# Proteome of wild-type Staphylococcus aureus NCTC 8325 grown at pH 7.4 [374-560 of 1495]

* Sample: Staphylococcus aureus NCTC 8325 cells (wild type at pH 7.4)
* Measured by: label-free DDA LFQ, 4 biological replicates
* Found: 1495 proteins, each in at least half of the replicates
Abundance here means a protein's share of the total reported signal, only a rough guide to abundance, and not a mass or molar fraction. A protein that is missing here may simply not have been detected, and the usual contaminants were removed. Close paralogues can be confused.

Rank	Symbol	Name	Share (ppm)
374	odhA	2-oxoglutarate dehydrogenase E1 component	490
375	SAOUHSC_00788	Gluconeogenesis factor	490
376	SAOUHSC_01316	Micrococcal nuclease	490
377	tarJ	Ribulose-5-phosphate reductase 1	490
378	SAOUHSC_02554	Fe/B12 periplasmic-binding domain-containing protein	490
379	SAOUHSC_01810	Malate dehydrogenase (oxaloacetate-decarboxylating)	480
380	SAOUHSC_00357	HTH cro/C1-type domain-containing protein	480
381	gpsA	Glycerol-3-phosphate dehydrogenase [NAD(P)+]	480
382	SAOUHSC_00467	Pur operon repressor	480
383	yidC	Membrane protein insertase YidC	480
384	ilvC	Ketol-acid reductoisomerase (NADP(+))	480
385	mcsB	Protein-arginine kinase	480
386	SAOUHSC_00909	Cof-type HAD-IIB family hydrolase	470
387	adk	Adenylate kinase	470
388	SAOUHSC_02134	Nitric oxide synthase oxygenase	470
389	SAOUHSC_00196	6-phosphogluconate dehydrogenase, decarboxylating	470
390	SAOUHSC_01055	Inositol monophosphatase family protein, putative	460
391	panC	Pantothenate synthetase	460
392	purL	Phosphoribosylformylglycinamidine synthase subunit PurL	460
393	SAOUHSC_01646	Glucokinase	460
394	traP	Signal transduction protein TRAP	460
395	SAOUHSC_02687	Formate/nitrite transporter, putative	460
396	topB	DNA topoisomerase 3	460
397	sfnaD	D-ornithine--citrate ligase	450
398	SAOUHSC_02844	Abhydrolase_3 domain-containing protein	450
399	proS	Proline--tRNA ligase	450
400	SAOUHSC_00794	Glycolytic operon regulator	450
401	ebh	Extracellular matrix-binding protein ebh	450
402	SAOUHSC_02152	ABC transporter, ATP-binding protein, putative	450
403	acyP	Acylphosphatase	440
404	arcA	Arginine deiminase	440
405	SAOUHSC_02645	Uncharacterized HTH-type transcriptional regulator SAOUHSC_02645	440
406	apt	Adenine phosphoribosyltransferase	440
407	SAOUHSC_01153	Pyridoxal phosphate homeostasis protein	440
408	SAOUHSC_00200	Membrane protein, putative	440
409	SAOUHSC_01837	1-acyl-sn-glycerol-3-phosphate acyltransferases domain protein	440
410	SAOUHSC_00712	Aldo_ket_red domain-containing protein	440
411	priA	Primosomal protein N	440
412	SAOUHSC_02699	Amino acid ABC transporter substrate-binding protein	440
413	SAOUHSC_02549	Molybdenum ABC transporter, periplasmic molybdate-binding protein	440
414	SAOUHSC_02387	NAD(P)-bd_dom domain-containing protein	440
415	SAOUHSC_01034	TrkA family potassium uptake protein	430
416	SAOUHSC_00743	Ribonucleoside-diphosphate reductase	430
417	deoB	Phosphopentomutase	430
418	fabH	Beta-ketoacyl-[acyl-carrier-protein] synthase III	430
419	luxS	S-ribosylhomocysteine lyase	430
420	dltD	Protein DltD	430
421	SAOUHSC_01399	Uncharacterized hydrolase SAOUHSC_01399	420
422	SAOUHSC_00921	3-oxoacyl-[acyl-carrier-protein] synthase 2	420
423	gcvT	Aminomethyltransferase	420
424	SAOUHSC_00197	Glutaryl-CoA dehydrogenase	420
425	murB	UDP-N-acetylenolpyruvoylglucosamine reductase	420
426	gyrB	DNA gyrase subunit B	420
427	gcvH	Glycine cleavage system H protein	420
428	cshB	DEAD-box ATP-dependent RNA helicase CshB	420
429	SAOUHSC_01612	2-oxoisovalerate dehydrogenase, E1 component, beta subunit, putative	420
430	SAOUHSC_02417	Iron-sulfur cluster carrier protein	420
431	SAOUHSC_00613	Iron compound ABC transporter, substrate-binding protein, putative	420
432	SAOUHSC_01860	Thioredoxin domain-containing protein	410
433	SAOUHSC_00309	3Beta_HSD domain-containing protein	410
434	SAOUHSC_01058	GTP-binding protein TypA, putative	410
435	metG	Methionine--tRNA ligase	410
436	SAOUHSC_00927	Oligopeptide ABC transporter, substrate-binding protein, putative	410
437	deoC	Deoxyribose-phosphate aldolase	410
438	pckA	Phosphoenolpyruvate carboxykinase (ATP)	410
439	sodM	Superoxide dismutase [Mn/Fe] 2	410
440	SAOUHSC_02755	Uncharacterized protein	410
441	polA	DNA polymerase I	410
442	SAOUHSC_00237	Methyltransf_25 domain-containing protein	410
443	SAOUHSC_00849	Probable cysteine desulfurase	400
444	SAOUHSC_01054	UPF0637 protein SAOUHSC_01054	400
445	SAOUHSC_01852	Chorismate mutase domain-containing protein	400
446	vraR	Response regulator protein VraR	400
447	SAOUHSC_02665	Putative_PNPOx domain-containing protein	400
448	SAOUHSC_01673	PhoH domain-containing protein	400
449	SAOUHSC_01354	Sodium:alanine symporter family protein, putative	400
450	tarI	Ribitol-5-phosphate cytidylyltransferase 1	390
451	SAOUHSC_02684	Assimilatory nitrite reductase	390
452	fumC	Fumarate hydratase class II	390
453	SAOUHSC_01614	Dihydrolipoyl dehydrogenase	390
454	SAOUHSC_00779	Excinuclease ABC subunit B, putative	390
455	SAOUHSC_01858	tRNA-binding domain-containing protein	390
456	purC	Phosphoribosylaminoimidazole-succinocarboxamide synthase	390
457	SAOUHSC_00679	HTH lysR-type domain-containing protein	390
458	rsbW	Serine-protein kinase RsbW	390
459	SAOUHSC_02652	PKS_ER domain-containing protein	390
460	rex	Redox-sensing transcriptional repressor Rex	390
461	trpS	Tryptophan--tRNA ligase	380
462	SAOUHSC_00638	HTH dtxR-type domain-containing protein	380
463	nadK	NAD kinase	380
464	frr	Ribosome-recycling factor	380
465	SAOUHSC_02404	DUF1542 domain-containing protein	380
466	argG	Argininosuccinate synthase	380
467	thyA	Thymidylate synthase	370
468	nusB	Transcription antitermination protein NusB	370
469	SAOUHSC_01816	Uncharacterized peptidase SAOUHSC_01816	370
470	SAOUHSC_01882	Hydrolase_4 domain-containing protein	370
471	lipM	Octanoyltransferase LipM	370
472	SAOUHSC_00669	DUF47 domain-containing protein	370
473	efp	Elongation factor P	370
474	prfC	Peptide chain release factor 3	370
475	lyrA	Lysostaphin resistance protein A	360
476	infA	Translation initiation factor IF-1	360
477	secY	Protein translocase subunit SecY	360
478	SAOUHSC_02216	Phage DnaC-like protein	360
479	SAOUHSC_01742	(p)ppGpp synthase	360
480	SAOUHSC_00973	Uncharacterized protein	360
481	plsX	Phosphate acyltransferase	360
482	SAOUHSC_01863	PepSY domain-containing protein	360
483	SAOUHSC_03049	ParB domain-containing protein	360
484	rimP	Ribosome maturation factor RimP	360
485	argF	Ornithine carbamoyltransferase	350
486	hemL1	Glutamate-1-semialdehyde 2,1-aminomutase 1	350
487	dnaG	DNA primase	350
488	glpK	Glycerol kinase	350
489	metE	5-methyltetrahydropteroyltriglutamate--homocysteine methyltransferase	350
490	ald2	Alanine dehydrogenase 2	340
491	SAOUHSC_00801	Protein translocase subunit SecG	340
492	rny	Ribonuclease Y	340
493	sbi	Immunoglobulin-binding protein Sbi	340
494	SAOUHSC_01821	N6_Mtase domain-containing protein	340
495	arcC2	Carbamate kinase 2	340
496	SAOUHSC_00716	DoxX family protein	340
497	SAOUHSC_02908	Probable ketoamine kinase SAOUHSC_02908	340
498	SAOUHSC_00371	YflT domain-containing protein	340
499	SAOUHSC_02256	Abortive infection protein	340
500	SAOUHSC_01249	Riboflavin biosynthesis protein	340
501	SAOUHSC_02460	Aldo_ket_red domain-containing protein	330
502	SAOUHSC_02423	Probable uridylyltransferase SAOUHSC_02423	330
503	SAOUHSC_00426	Lipoprotein	330
504	chdC	Coproheme decarboxylase	330
505	rsmH	Ribosomal RNA small subunit methyltransferase H	330
506	pheT	Phenylalanine--tRNA ligase beta subunit	330
507	fbp	Fructose-1,6-bisphosphatase class 3	330
508	SAOUHSC_01347	Aconitate hydratase	330
509	coaBC	Coenzyme A biosynthesis bifunctional protein CoaBC	330
510	SAOUHSC_01587	Pseudouridine synthase	320
511	sigA	RNA polymerase sigma factor SigA	320
512	SAOUHSC_00903	Signal peptidase I	320
513	mntH	Divalent metal cation transporter MntH	320
514	ahpF	Alkyl hydroperoxide reductase subunit F	320
515	SAOUHSC_02084	Phage repressor protein, putative	320
516	SAOUHSC_00729	ABC transporter, ATP-binding protein	320
517	menH	Putative 2-succinyl-6-hydroxy-2,4-cyclohexadiene-1-carboxylate synthase	320
518	SAOUHSC_00489	Dihydropteroate synthase	320
519	pdxT	Pyridoxal 5'-phosphate synthase subunit PdxT	320
520	prfA	Peptide chain release factor 1	310
521	SAOUHSC_01071	Glycerophosphoryl diester phosphodiesterase, putative	310
522	queC	7-cyano-7-deazaguanine synthase	310
523	SAOUHSC_00577	Mevalonate kinase	310
524	SAOUHSC_00542	Cof-type HAD-IIB family hydrolase	310
525	SAOUHSC_01838	Serine protease HtrA-like	310
526	purE	N5-carboxyaminoimidazole ribonucleotide mutase	310
527	SAOUHSC_00370	Uncharacterized protein	310
528	graR	Response regulator protein GraR	310
529	proC	Pyrroline-5-carboxylate reductase	300
530	cgoX	Coproporphyrinogen III oxidase	300
531	SAOUHSC_01791	Primosomal protein DnaI	300
532	hutG	Formimidoylglutamase	300
533	SAOUHSC_02744	Amino acid ABC transporter, ATP-binding protein, putative	300
534	mnmE	tRNA modification GTPase MnmE	300
535	SAOUHSC_02138	Pectate_lyase_3 domain-containing protein	300
536	rplI	Large ribosomal subunit protein bL9	300
537	SAOUHSC_01214	Ribosome biogenesis GTPase A	300
538	mnhD1	Na(+)/H(+) antiporter subunit D1	300
539	engB	Probable GTP-binding protein EngB	290
540	SAOUHSC_00831	Organic hydroperoxide resistance protein-like	290
541	dnaJ	Chaperone protein DnaJ	290
542	SAOUHSC_02425	UPF0457 protein SAOUHSC_02425	290
543	SAOUHSC_02125	His repressor	290
544	metN2	Methionine import ATP-binding protein MetN 2	290
545	SAOUHSC_02681	Nitrate reductase (quinone)	290
546	SAOUHSC_01383	Oligopeptidase F	280
547	dnaA	Chromosomal replication initiator protein DnaA	280
548	SAOUHSC_02297	30S ribosomal protein S1	280
549	SAOUHSC_00678	DUF402 domain-containing protein	280
550	SAOUHSC_00774	HD domain-containing protein	280
551	alaS	Alanine--tRNA ligase	280
552	saeS	Histidine protein kinase SaeS	280
553	SAOUHSC_01727	Aminotran_5 domain-containing protein	280
554	hchA	Protein/nucleic acid deglycase HchA	280
555	SAOUHSC_00550	Bacillithiol biosynthesis deacetylase BshB2	280
556	SAOUHSC_00444	Nucleoid-associated protein SAOUHSC_00444	270
557	fnbA	Fibronectin-binding protein A	270
558	SAOUHSC_02875	D-lactate dehydrogenase	270
559	ffh	Signal recognition particle protein	270
560	SAOUHSC_02751	Carboxylic ester hydrolase	270